**RHTO_02497 (Hmg20b-like protein), Rhodotorula toruloides**

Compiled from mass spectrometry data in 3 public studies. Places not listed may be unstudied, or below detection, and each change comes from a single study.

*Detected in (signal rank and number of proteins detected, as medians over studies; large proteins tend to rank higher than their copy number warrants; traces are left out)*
cultured cells; rank 390 of 2800 (3 studies, 140 to 440)

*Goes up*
Rhodotorula toruloides cells grown on xylose in batch bioreactors; 120 h stationary phase vs 48 h exponential phase: 1.9× (n=3)
Rhodotorula toruloides cells grown on xylose in batch bioreactors; 168 h late stationary phase vs 48 h exponential phase: 1.9× (n=3)